# TG 20:4_36:0

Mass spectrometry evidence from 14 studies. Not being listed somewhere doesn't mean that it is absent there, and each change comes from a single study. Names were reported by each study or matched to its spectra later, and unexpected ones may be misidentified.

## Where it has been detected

- blood plasma (Homo sapiens) — 3 studies
- blood serum (Homo sapiens) — 1 study
- umbilical cord blood plasma (Homo sapiens) — 1 study
- MCF-7 cells (Homo sapiens) — 1 study
- A549 cells (Homo sapiens) — 1 study
- bone marrow-derived macrophages (Mus musculus) — 1 study
- liver tumor (Mus musculus) — 1 study
- liver (Mus musculus) — 1 study
- brain (Mus musculus) — 1 study
- cortex (Mus musculus) — 1 study
- white adipose tissue (Myotis lucifugus) — 1 study

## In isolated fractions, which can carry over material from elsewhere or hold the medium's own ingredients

- SH-SY5Y cells, endolysosomes (Homo sapiens) — 1 study

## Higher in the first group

- acetylated LDL preload vs untreated, in bone marrow-derived macrophages from male C57BL/6J mice: 12-fold (n=4)
- TLR3 ligand (48 h) vs untreated, in bone marrow-derived macrophages from male C57BL/6J mice: 13-fold (n=4)
- TLR4 ligand (48 h) vs untreated, in bone marrow-derived macrophages from male C57BL/6J mice: 31-fold (n=4)
- TLR3 ligand (48 h) vs no ligand, both preloaded with acetylated LDL, in bone marrow-derived macrophages from male C57BL/6J mice: 2.2-fold (n=4)
- TLR4 ligand (48 h) vs no ligand, both preloaded with acetylated LDL, in bone marrow-derived macrophages from male C57BL/6J mice: 1.7-fold (n=4)
- TLR3 ligand (24 h) vs untreated, in bone marrow-derived macrophages differentiated in culture from C57BL/6J mice: 6-fold (n=4)
- TLR4 ligand (24 h) vs untreated, in bone marrow-derived macrophages differentiated in culture from C57BL/6J mice: 6-fold (n=4)
- TLR3 ligand (48 h) vs untreated, in bone marrow-derived macrophages differentiated in culture from C57BL/6J mice: 12-fold (n=4)
- TLR4 ligand (48 h) vs untreated, in bone marrow-derived macrophages differentiated in culture from C57BL/6J mice: 12-fold (n=4)
- TLR3 ligand (48 h) vs untreated, wild type, in bone marrow-derived macrophages from C57BL/6J mice: 11-fold (n=3)
- TLR4 ligand (48 h) vs untreated, wild type, in bone marrow-derived macrophages from C57BL/6J mice: 15-fold (n=4)
- TLR4 ligand (48 h) vs untreated, TRIF knockout, in bone marrow-derived macrophages from C57BL/6J mice: 1.9-fold (n=3)
- TLR3 ligand (48 h) vs untreated, in bone marrow-derived macrophages from C57BL/6J mice: 24-fold (n=4)
- TLR4 ligand (48 h) vs untreated, in bone marrow-derived macrophages from C57BL/6J mice: 13-fold (n=4)
- TLR7 ligand (48 h) vs untreated, in bone marrow-derived macrophages from C57BL/6J mice: 3.8-fold (n=4)
- TLR4 ligand (48 h) vs untreated, in MyD88 knockout, in bone marrow-derived macrophages from C57BL/6J mice: 1.7-fold (n=4)
- interferon-gamma vs untreated, in bone marrow-derived macrophages from C57BL/6J mice, wild-type: 1.5-fold (n=4)
- TLR3 ligand vs untreated, in bone marrow-derived macrophages from C57BL/6J mice, wild-type: 14-fold (n=4)
- TLR4 ligand vs untreated, in bone marrow-derived macrophages from C57BL/6J mice, wild-type: 3.8-fold (n=4)
- TLR4 ligand plus interferon-gamma vs untreated, in bone marrow-derived macrophages from C57BL/6J mice, wild-type: 11-fold (n=4)
- TLR4 ligand plus interferon-gamma vs untreated, in IFNAR knockout cells, in bone marrow-derived macrophages from C57BL/6J mice, IFNAR knockout: 2.7-fold (n=4)
- tumor vs adjacent liver, high fat diet with diethylnitrosamine, in hepatocellular carcinoma tumor tissue of adult male C57BL/6N mice vs liver of adult male C57BL/6N mice: 4.3-fold (n=4)
- giredestrant (2 days) vs DMSO, in human MCF-7 breast cancer cells: 1.5-fold (n=4)
- giredestrant (7 days) vs DMSO, in human MCF-7 breast cancer cells: 3-fold (n=4)
- giredestrant (14 days) vs DMSO, in human MCF-7 breast cancer cells: 2.5-fold (n=4)
- giredestrant (1 nM, 7 days) vs DMSO, in human MCF-7 breast cancer cells: 5.8-fold (n=4)
- palbociclib (200 nM, 7 days) vs DMSO, in human MCF-7 breast cancer cells: 3.5-fold (n=4)
- giredestrant plus palbociclib (7 days) vs DMSO, in human MCF-7 breast cancer cells: 23-fold (n=4)
- giredestrant (1 nM, 7 days) vs DMSO, in human T-47D breast cancer cells: 2.3-fold (n=4)
- palbociclib (200 nM, 7 days) vs DMSO, in human T-47D breast cancer cells: 1.6-fold (n=4)
- giredestrant plus palbociclib (7 days) vs DMSO, in human T-47D breast cancer cells: 3.9-fold (n=4)

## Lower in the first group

- TLR2 ligand (48 h) vs untreated, in bone marrow-derived macrophages from male C57BL/6J mice: 2.5-fold (n=4)
- TLR9 ligand (48 h) vs untreated, in bone marrow-derived macrophages from male C57BL/6J mice: 2.8-fold (n=4)
- TLR9 ligand (48 h) vs no ligand, both preloaded with acetylated LDL, in bone marrow-derived macrophages from male C57BL/6J mice: 1.8-fold (n=4)
- TLR4 ligand vs untreated, in IFNAR knockout cells, in bone marrow-derived macrophages from C57BL/6J mice, IFNAR knockout: 2.4-fold (n=4)